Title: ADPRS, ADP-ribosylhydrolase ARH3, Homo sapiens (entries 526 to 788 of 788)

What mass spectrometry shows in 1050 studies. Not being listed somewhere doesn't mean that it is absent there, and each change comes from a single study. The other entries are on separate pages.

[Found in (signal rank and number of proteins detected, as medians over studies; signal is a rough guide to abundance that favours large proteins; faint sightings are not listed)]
OVCAR-8 cells: #3000 of 6300 (2 studies, 2300 to 3600)
glioblastoma tumor: #2100 of 3100 (1 study)
H226 cells: #2100 of 3100 (1 study)
cultured cancer cells: #3400 of 8300 (1 study)
Ewing sarcoma xenograft tumors (Homo sapiens with Mus musculus): #2800 of 5600 (1 study)
neuroblastoma cells: #2300 of 3800 (1 study)
mature monocyte-derived dendritic cells (Homo sapiens with human herpesvirus 1): #2300 of 3800 (1 study)
Hs 578T cells: #2800 of 5600 (2 studies, 1600 to 4000)
trophectoderm-like cells: #3500 of 8600 (1 study)
Tig120 fibroblasts: #2200 of 3500 (1 study)
prostate cancer cells: #3400 of 8400 (2 studies, 2400 to 4400)
Huh7 cells (Homo sapiens with Severe acute respiratory syndrome coronavirus 2): #2900 of 5900 (2 studies, 1800 to 3900)
SNU-423 cells: #3100 of 6600 (1 study)
HAP1 cells: #3200 of 7100 (9 studies, middle half 2900 to 3500)
SW48 cells: #2200 of 3400 (1 study)
carotid atherosclerotic plaque: #2500 of 4400 (1 study)
peripheral blood AML blasts: #2800 of 5500 (1 study)
A549-hACE2 cells: #3100 of 6700 (1 study)
Kasumi-1 cells: #2500 of 4500 (3 studies, 1800 to 2700)
MCF10A cells: #3000 of 6300 (7 studies, 1000 to 3500)
JSQ-3 cells: #2200 of 3300 (1 study)
C3A cells: #2200 of 3400 (1 study)
RERF-LC-KJ cells: #2200 of 3300 (1 study)
parietal cortex: #2300 of 3700 (1 study)
SeAx cells: #2200 of 3500 (1 study)
SW480 cells: #3200 of 6900 (7 studies, 2000 to 3800)
femoral artery: #2300 of 3600 (1 study)
dermal microvascular endothelial cells: #3100 of 6700 (2 studies, 2700 to 3500)
BT40 cells: #2600 of 4600 (1 study)
RS4;11 cells: #2900 of 5800 (1 study)
MDA-MB-231-LM2 cells: #2900 of 5600 (1 study)
NLF cells: #2300 of 3600 (1 study)
AMO-1 cells: #2800 of 5300 (1 study)
PL-21 cells: #2900 of 5700 (1 study)
SUM159PT cells: #2900 of 5600 (5 studies, 2400 to 3200)
high-grade glioma: #2300 of 3500 (2 studies, 1600 to 3000)
GSC456 glioblastoma stem cells: #3200 of 7000 (1 study)
A549-ACE2 cells (Homo sapiens with Severe acute respiratory syndrome coronavirus 2): #2900 of 5700 (3 studies, 2300 to 3000)
SK-N-BE(2)-C cells: #2700 of 4700 (1 study)
head and neck squamous cell carcinoma tumor: #3700 of 9200 (1 study)
embryonic stem cells: #3500 of 8100 (4 studies, 2000 to 4300)
pleura: #2900 of 5500 (1 study)
N/TERT keratinocytes: #2700 of 4700 (1 study)
NBL-S cells: #2400 of 3900 (1 study)
mature monocyte-derived dendritic cells: #2400 of 3800 (1 study)
WaGa cells (Homo sapiens with Merkel cell polyomavirus): #2500 of 4200 (1 study)
MEL202 R625G-DEG cells: #3500 of 7900 (1 study)
NT2-D1 cells: #2700 of 4800 (1 study)
diffuse intrinsic pontine glioma cells: #2300 of 3300 (1 study)
OCI-AML5 cells: #3000 of 5900 (1 study)
PLB-985 cells: #3000 of 5900 (1 study)
HL-60 cells: #3000 of 5700 (3 studies, 1300 to 3400)
JJN-3 cells: #3600 of 8400 (1 study)
H4 cells: #2800 of 5100 (1 study)
U1 cells (Homo sapiens with Human immunodeficiency virus 1): #3200 of 6400 (1 study)
mammary xenograft tumor (Homo sapiens with Mus musculus): #3600 of 8100 (1 study)
BxPC-3 cells: #2300 of 3400 (2 studies)
PNT1A cells: #2900 of 5300 (1 study)
HCC1937 cells: #2600 of 4100 (1 study)
iPSC-derived cardiac cells: #3300 of 6800 (1 study)
H9 embryonic stem cells: #2700 of 4600 (1 study)
293T cells (Homo sapiens with Severe acute respiratory syndrome coronavirus 2): #3500 of 7600 (1 study)
aortic valve: #2500 of 3800 (1 study)
Mono-Mac-6 cells: #3200 of 6000 (1 study)
Hep3B2.1-7 cells: #3300 of 6600 (1 study)
SU.86.86 cells: #3600 of 7900 (1 study)
premotor cortex: #2500 of 3700 (1 study)
A549 cells (Homo sapiens with Influenza B virus): #3000 of 5300 (1 study)
cervical squamous cell carcinoma cells: #3300 of 6300 (1 study)
CD34+ bone marrow cells: #2600 of 4100 (1 study)
SK-HEP-1 cells: #2500 of 3600 (1 study)
induced hepatocytes: #3200 of 5900 (1 study)
A549-ACE2 cells: #3100 of 5700 (3 studies, 2400 to 3200)
MM6 cells: #3200 of 5900 (1 study)
OCI-AML2 cells: #3000 of 5200 (2 studies, 3000 to 3100)
HPAC cells: #3300 of 6100 (1 study)
white matter: #3000 of 5200 (2 studies, 1700 to 4400)
foreskin fibroblasts: #4000 of 9000 (1 study)
SK-BR-3 cells: #3200 of 5700 (2 studies)
A549-ACE2 cells (Homo sapiens with Severe acute respiratory syndrome-related coronavirus): #3200 of 5700 (1 study)
293T cells: #3700 of 7600 (1 study)
LNCaP AI cells: #3500 of 6700 (1 study)
NB4 cells: #3000 of 4900 (2 studies, 2300 to 3700)
colon mucosa: #2900 of 4600 (2 studies)
A-498 cells: #3100 of 5300 (2 studies, 2100 to 4200)
SKM-1 cells: #3300 of 6000 (1 study)
LS1034 cells: #3800 of 7900 (1 study)
kidney tubules: #3000 of 5000 (1 study)
Caco-2 cells (Homo sapiens with Severe acute respiratory syndrome coronavirus 2): #3400 of 6300 (2 studies, 2900 to 3900)
NCI-H660 cells: #4200 of 9500 (1 study)
A549 cells (Homo sapiens with Human adenovirus C serotype 5): #3300 of 5600 (1 study)
renal proximal tubular epithelial cells: #3800 of 7500 (1 study)
tumor: #3500 of 6200 (1 study)
BE(2)-C cells: #3200 of 5400 (2 studies, 2200 to 4300)
MUTZ-3 cells: #2800 of 4200 (1 study)
pelvis: #3300 of 5400 (1 study)
ML-2 cells: #3400 of 5800 (1 study)
HFFF-TERT fibroblasts: #3700 of 6900 (2 studies, 3300 to 4100)
urothelial cells (Homo sapiens with BK polyomavirus): #3800 of 7500 (1 study)
HFFF-TERT fibroblasts (Homo sapiens with Vaccinia virus): #3700 of 6900 (2 studies, 3300 to 4100)
THP-1 cells (Homo sapiens with Semliki Forest virus): #3200 of 4900 (1 study)
liver sinusoidal endothelial cells: #3700 of 6800 (1 study)
HCCLM3 cells: #3500 of 5800 (1 study)
urothelial cells: #3900 of 7500 (1 study)
CD8+ CAR-T cells: #3600 of 6400 (1 study)
OE33 cells: #3400 of 5500 (1 study)
THP-1 macrophages (Homo sapiens with Vaccinia virus): #3900 of 7200 (1 study)
renal proximal tubular epithelial cells (Homo sapiens with BK polyomavirus): #4000 of 7500 (1 study)
Panc 10.05 cells: #3400 of 5500 (1 study)
proximal tubular epithelial cells: #3700 of 6400 (1 study)
NCI-H1568 cells: #3900 of 7200 (1 study)
KM12 cells: #3800 of 6700 (1 study)
NCI-H929 cells: #4300 of 8500 (1 study)
vertebra: #3600 of 5700 (1 study)
T2 cells: #3300 of 4700 (1 study)
GP2d cells: #3800 of 6200 (1 study)
OV231 cells: #4100 of 7200 (1 study)
skull: #3500 of 5100 (1 study)
HaCaT cells (Homo sapiens with Human alphaherpesvirus 1): #3700 of 5800 (1 study)
KM12L4a cells: #3700 of 5600 (1 study)
fibroblasts (Homo sapiens with Murine respirovirus): #4200 of 7300 (1 study)
SW1990 cells: #4300 of 7000 (1 study)
metastatic pancreatic ductal adenocarcinoma tumor: #4500 of 7000 (1 study)
hepatic stellate cells: #4400 of 6400 (1 study)
gastric cancer cell lines: #4800 of 7500 (1 study)
embryoid bodies: #4900 of 7200 (1 study)
Mast97 cells: #5500 of 8700 (1 study)
MAST109 cells: #5500 of 8700 (1 study)
KCNR cells: #5600 of 8700 (1 study)
D283 Med cells: #6600 of 9600 (1 study)

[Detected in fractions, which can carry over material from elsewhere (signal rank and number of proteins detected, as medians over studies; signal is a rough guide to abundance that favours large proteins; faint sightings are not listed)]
PC-3 cells, extracellular vesicles: #220 of 3600 (1 study)
LNCaP cells, extracellular vesicles: #440 of 3800 (1 study)
SW480 cells, culture medium: #710 of 5100 (1 study)
HEK293 cells, culture medium: #360 of 1300 (1 study)
MDA-MB-468 cells, culture medium: #520 of 2400 (1 study)
MDA-MB-231 cells, culture medium: #690 of 2700 (1 study)
BxPC-3 cells, culture medium: #690 of 2600 (1 study)
lung cancer cell lines, culture medium: #890 of 4100 (1 study)
3D bone model, culture medium: #670 of 2300 (1 study)
myotubes, culture medium: #720 of 2500 (1 study)
IMR-90 cells, soluble fraction: #1200 of 7100 (1 study)
HUVEC, culture medium: #820 of 3100 (1 study)
HEK293F cells, cytoplasm: #1200 of 5700 (1 study)
cancer-associated fibroblasts, culture medium: #1000 of 4100 (1 study)
colorectal cancer cell lines, culture medium: #1100 of 4100 (1 study)
pancreatic cancer cell lines, culture medium: #1100 of 4100 (1 study)
MDA-MB-231 cells, cytosol: #1200 of 4200 (1 study)
HEK293 cells, soluble fraction: #1200 of 4200 (1 study)
LS1034 cells, culture medium: #1500 of 5700 (1 study)
Huh7 cells, cytoplasm: #1500 of 5700 (1 study)
engineered vascular tissue, ECM-enriched extract (guanidine): #1900 of 7800 (1 study)
engineered vascular tissue, soluble extract: #2300 of 8100 (1 study)

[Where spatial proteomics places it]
cytosol: U2OS cells, SGBS adipocytes, THP-1 cells, iPSC-CMs, A549 cells
mitochondrion: MRC-5 cells, HEK293 cells

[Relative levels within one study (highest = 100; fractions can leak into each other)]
autonomic ganglia cancer cell lines 100, prostate cancer cell lines 83, kidney cancer cell lines 75, haematopoietic and lymphoid cancer cell lines 70, down to upper aerodigestive tract cancer cell lines 44
HCC1187 cells 100, BT-549 cells 87, HCC70 cells 79, HCC1569 cells 73, down to LCC2 cells 55
MDA-MB-468 cells 100, BT-549 cells 80, MDA-MB-453 cells 75, HCC2157 cells 73, down to HCC1599 cells 54
SET-2 cells 100, HEL92.1.7 cells 55, U-937 cells 52, MM1 cells 51, down to NB4 cells 19
A375 cells 100, SK-MEL-3 cells 89, RPMI-7951 cells 84, SK-MEL-1 cells 65, down to SH-4 cells 39
COR-L24 cells 100, TT cells 30, KYSE-270 cells 12, SU.86.86 cells 8
HLF cells 100, HLE cells 96, HuH-6 cells 92, SNU-387 cells 87, down to Hep3B cells 48
SK-MEL-2 cells 100, BLM cells 79, A431 cells 61, LPS141 cells 60, down to Jurkat cells 28
PANC-1 cells 100, AsPC-1 cells 71, MIA PaCa-2 cells 50, HPAC cells 48, down to SW1990 cells 24
LNCaP cells 100, HepG2 cells 79, Jurkat cells 69, U2OS cells 68, down to A549 cells 14
HLF cells 100, HLE cells 97, PH5CM-LTb1 cells 96, Huh-6 cells 93, down to Hep3B cells 48
NCI-H23 cells culture medium 100, NCI-H1975 cells culture medium 53, NCI-H1437 cells culture medium 26
KURAMOCHI cells 100, JHOC-5 cells 98, OVSAHO cells 94, CaOV3 cells 70, down to A2780 cells 49
red blood cells 100, reticulocytes 22, bone marrow reticulocytes 15
fractions of neural stem cells: cytosol 100, whole 89, nucleus 26
fractions of HEK293T cells: REEP5-positive ER membrane vesicles 100, whole 47, microsomes 28
fractions of HEK293T cells: whole 100, microsomes 56, SEC61b-positive ER membrane vesicles 39
fractions of MDA-MB-231 cells: motile vesicles 100, blebbisomes 54, large extracellular vesicles 48, small extracellular vesicles 10

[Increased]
CR-1-31-B (10 nM, 36 h) vs DMSO — BRAF-inhibitor-resistant human A375R melanoma cells selected with PLX4032 — 1.6x (n=4)
BT-549 triple-negative breast cancer cells vs non-tumorigenic MCF-10A cells — human BT-549 breast cancer cells vs human MCF-10A breast epithelial cells — 1.6x (n=9)
day 43 vs day 0 of differentiation — human cerebral organoids derived from stem cells — 1.3x (n=4)
day 70 vs day 0 of differentiation — human cerebral organoids derived from stem cells — 1.8x (n=4)
day 120 vs day 0 of differentiation — human cerebral organoids derived from stem cells — 1.8x (n=4)
interferon gamma (600 ng/ml, 48 h) vs DMSO vehicle control — colorectal cancer patient-derived organoid cells expanded in culture — 1.5x (n=3)
conversion into adipocyte-like cells vs non-converted fibroblasts — normal human dermal fibroblasts cultured in vitro — 1.6x (n=6)
USP18 knockout vs wild type, both treated with IFN — human HAP1 cells — 3.3x (n=3)
IFNα2a vs untreated, in USP18 knockout — human HAP1 cells — 2.9x (n=3)
gefitinib-resistant HCC827/GR vs parental HCC827 — human HCC827 lung adenocarcinoma cells — 1.8x (n=3)
hypoxia (1% O2, 1 week) vs normoxia (21% O2) — human HEK293 wild-type cells — 1.5x (n=3)
HNF4A DNA-binding domain deletion vs wild type, at day 16 — immature hepatocytes (day 16 of differentiation) derived from human embryonic stem cells — 1.9x (n=4)
HCMV infection (48 h) vs mock, in wild-type cells — human HFF-1 foreskin fibroblasts — 1.5x (n=4)
narciclasine (24 h) vs DMSO — human HMC3 microglial cells — 1.8x (n=3)
Torin2 (24 h) vs DMSO — human HMC3 microglial cells — 1.6x (n=3)
day 7 vs day 0 of differentiation — human imBMEP-A immortalized bone marrow erythroid progenitor cells — 2x (n=8)
Inflachromene (5 days) vs untreated — proliferative early-passage human IMR90 lung fibroblasts — 1.7x (n=3)
day 6 vs day 0 of neuronal differentiation — H9 human embryonic stem cells differentiating into induced neurons by NGN2 induction — 1.5x (n=2)
day 8 vs day 0 of neuronal differentiation — H9 human embryonic stem cells differentiating into induced neurons by NGN2 induction — 1.5x (n=2)
day 10 vs day 0 of neuronal differentiation — H9 human embryonic stem cells differentiating into induced neurons by NGN2 induction — 1.6x (n=2)
day 12 vs day 0 of neuronal differentiation — H9 human embryonic stem cells differentiating into induced neurons by NGN2 induction — 1.5x (n=2)
day 60 vs day 5 of maturation, cTnC D65A mutant — human iPSC-derived cardiomyocytes — 2.7x (n=3)
iPSC-derived endothelial cells (day 21) vs undifferentiated iPSCs — human iPSC-derived endothelial cells vs human induced pluripotent stem cells — 1.9x (n=3)
day 17 of differentiation vs day 0 — human induced pluripotent stem cells differentiated into keratinocytes in culture — 2x (n=5)
day 10 of neuronal differentiation vs undifferentiated iPSCs — human KOLF2.1J iPSCs differentiated into neurons in culture — 1.6x (n=5)
day 14 of neuronal differentiation vs undifferentiated iPSCs — human KOLF2.1J iPSCs differentiated into neurons in culture — 1.7x (n=5)
day 21 of neuronal differentiation vs undifferentiated iPSCs — human KOLF2.1J iPSCs differentiated into neurons in culture — 1.7x (n=5)
day 4 of differentiation vs day 0 iPSCs — human Ff-I01 iPSCs differentiated into hepatocyte-like cells in 2D culture — 1.3x (n=2)
chronic BRAF-inhibitor resistant vs parental, both DMSO-treated — human K029A melanoma cells — 1.4x (n=3)
differentiation day 4 (96 h) vs proliferating myoblasts (day -1) — immortalized human KM155C25 skeletal muscle satellite cells — 1.3x (n=3)
LNCaP prostate cancer cells vs benign RWPE-1 cells, both in MEM — human LNCaP prostate cancer cells vs human RWPE-1 benign prostate epithelial cells — 1.7x (n=3)
STARD7 shRNA knockdown vs control shRNA — human MCF7 breast cancer cells — 1.5x (n=3)
IFNγ (250 U/ml, 48 h) vs untreated — human MD55A3 melanoma cells — 3.4x (n=2)
cisplatin-resistant vs cisplatin-sensitive — human MDA-MB-231 triple-negative breast cancer cells — 2x (n=3)
MDA-MB-231 triple-negative breast cancer cells vs non-tumorigenic MCF-10A cells — human MDA-MB-231 breast cancer cells vs human MCF-10A breast epithelial cells — 3.2x (n=9)
day 10 vs day 1 of differentiation, with IGF1 — primary human myotubes differentiated in culture from skeletal muscle myoblasts in serum-free medium — 1.9x (n=4)
radioresistant OE33R vs parental radiosensitive OE33P — human OE33 oesophageal adenocarcinoma cells — 1.5x (n=4)
500 nM brequinar (7 days) vs DMSO — human PaTu-8902 pancreatic cancer cells — 1.3x (n=3)
5 uM brequinar (7 days) vs DMSO — human PaTu-8902 pancreatic cancer cells — 2.3x (n=3)
PC3 prostate cancer cells vs benign RWPE-1 cells, both in MEM — human PC3 prostate cancer cells vs human RWPE-1 benign prostate epithelial cells — 1.6x (n=3)
erythrocytes vs circulating reticulocytes — human erythrocytes isolated from peripheral blood vs human circulating reticulocytes isolated from peripheral blood — 4.5x (n=4)
differentiated vs undifferentiated, wild type — human SH-SY5Y neuroblastoma cells — 1.8x (n=3)
differentiation for 10 days vs undifferentiated, wild type — human SH-SY5Y neuroblastoma cells — 1.6x (n=3)
8 days vs 0 min of differentiation — human pluripotent stem cells differentiating into cerebral organoids — 1.3x (n=4)
semantic dementia vs non-demented controls — laser-microdissected grey matter of temporal cortex from human post-mortem brain — 1.6x (n=22)
early-onset Alzheimer's disease vs age-matched cognitively unimpaired younger controls — post-mortem middle temporal lobe grey matter from human donors — 1.6x (n=11)
40 nM bis-HTE-dd-cGAMP for 18 h vs untreated — human THP-1 monocytic cells — 1.6x (n=4)
H2O2 (60 min) vs untreated — chromatin fraction of human U2OS cells — 1.9x (n=4)
etoposide-resistant WERI-ETOR vs parental WERI-RB1 — human WERI-RB1 retinoblastoma cells — 2.1x (n=5)

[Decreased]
EBV infection (2 days) vs uninfected — primary B cells isolated from human peripheral blood and cultured — 1.4x (n=3)
EBV infection (4 days) vs uninfected — primary B cells isolated from human peripheral blood and cultured — 1.5x (n=3)
EBV infection (7 days) vs uninfected — primary B cells isolated from human peripheral blood and cultured — 1.6x (n=3)
EBV infection (14 days) vs uninfected — primary B cells isolated from human peripheral blood and cultured — 1.6x (n=3)
EBV infection (28 days) vs uninfected — primary B cells isolated from human peripheral blood and cultured — 1.9x (n=3)
adipogenic differentiation (14 days) vs undifferentiated — human bone marrow-derived mesenchymal stromal cells expanded in culture — 2.5x (n=5)
96 h after BCR stimulation vs before stimulation — primary chronic lymphocytic leukemia B cells from peripheral blood of patients, cultured ex vivo — 2.1x (n=6)
MG132 (from 2 h after infection) vs no MG132, in vaccinia virus infection at 12 h — human HFFF-TERT fibroblasts — 1.4x (n=3)
PSTK knockout vs wild type, both treated with BSO — human HT-1080 cells — 1.6x (n=5)
iPSC 201B7 vs parental dermal fibroblasts — human induced pluripotent stem cells 201B7 vs human dermal fibroblasts HDF1388 in culture — 2x (n=3)
aneurysm tissue without thrombus vs control aorta — infrarenal abdominal aorta tissue from human adults — 1.9x (n=5)
HSV-1 (MOI 1, 5 days) vs mock infection — human iPSC-derived (KOLF2.1J) neurons differentiated for 21 days — 1.6x (n=3)
day 11 of differentiation vs day 0 iPSCs — human Ff-I01 iPSCs differentiated into hepatocyte-like cells in 2D culture — 1.4x (n=3)
day 13 of differentiation vs day 0 iPSCs — human Ff-I01 iPSCs differentiated into hepatocyte-like cells in 2D culture — 1.5x (n=3)
signet ring carcinoma cells vs non-cancerous epithelial cells — laser-microdissected cells from formalin-fixed prostate tissue of a patient with signet ring cell carcinoma — 1.6x (n=3)
Semliki Forest virus infection vs mock — human THP-1 cells — 1.9x (n=4)
CPSF6 knockdown vs non-silencing control, both at 32 °C — human U-2 OS osteosarcoma cells — 1.6x (n=4)
H2O2 (20 min) vs untreated — chromatin fraction of human U2OS cells — 2.8x (n=4)

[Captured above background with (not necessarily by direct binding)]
MTS-APEX2 labelling pull-down vs negative control — streptavidin pull-downs of biotin-labelled proteins from human HEK293 cells expressing mitochondrial matrix-targeted APEX2 — quantified only in MTS-APEX2 (n=3)

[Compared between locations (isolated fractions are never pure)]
density fraction 4 (endo-lysosomal-enriched EVs) vs fraction 1 (plasma membrane-enriched EVs) — extracellular vesicles isolated by density gradient from postmortem brain tissue of individuals with Alzheimer's disease — 2.1x lower (n=8)
density fraction 8 vs fraction 1 — extracellular vesicles isolated by density gradient from postmortem brain tissue of individuals with Alzheimer's disease — 2.2x lower (n=5)
nucleus vs cytosol, resting cells — Homo sapiens CD4+ T cells — 2.7x lower (n=3)
membrane/organelle fraction vs cytosol, resting cells — Homo sapiens CD4+ T cells — 1.8x lower (n=3)
nucleus vs cytoplasm in mock-infected cells — Homo sapiens cultured cells — 12x lower (n=4)
supermeres vs extracellular vesicle pellet, 2D culture — conditioned medium of human DiFi colorectal cancer cells — quantified only in Supermere 2D (n=3)
epithelium overlying fibroblastic foci vs IPF alveoli — laser-capture microdissected formalin-fixed lung tissue from humans — 2x higher (n=11)
FOXJ1-positive vs FOXJ1-negative epithelium — laser-microdissected epithelial cells from human fallopian tube lesions and high-grade serous carcinoma — 1.9x lower (n=25)
foreskin fibroblasts vs HS980 embryonic stem cells — Homo sapiens — 1.3x higher (n=3)
nuclear fraction vs cytoplasmic fraction — Homo sapiens HEK293F cells — 5.1x lower (n=4)
microsomes vs cell lysate — human HEK293T cells expressing cleavable epitope-tagged SEC61b — 1.8x lower (n=3)
HUVECs vs iPSCs — Homo sapiens — 2.1x higher (n=3)
KURAMOCHI vs NIHOVCAR3 cells — Homo sapiens — 1.5x higher (n=6)
MoVes vs small EVs — extracellular vesicles from human MDA-MB-231 breast cancer cells — 10x higher (n=3)
nucleus vs whole cell input — human neural stem cells — 3x lower (n=4)
nucleus vs cytosol — human neural stem cells — 3.7x lower (n=4)
hSYN1::dTomato+ neurons vs SOX2::EGFP+ progenitors at day 120 — Homo sapiens — 1.3x higher (n=3)
stroma vs tumor epithelium — Homo sapiens — 1.5x higher (n=15)
extracellular vesicles vs whole cell lysate — Homo sapiens trophectoderm stem cells — 1.9x lower (n=6)

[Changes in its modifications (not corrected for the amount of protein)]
T64 phosphorylation (Q9NX46): 10% serum (10 min) vs untreated — human cardiac myocytes (HCM) in culture — 20x higher (n=4)
T64 phosphorylation (Q9NX46): 10% serum (10 min) vs untreated — human DLD-1 cells — 6.2x higher (n=4)
T64 phosphorylation (Q9NX46): 10% serum (10 min) vs untreated — human HaCaT cells — 3.9x higher (n=4)
T64 phosphorylation (Q9NX46): 10% serum (10 min) vs untreated — human ML-1 cells — 2.6x higher (n=4)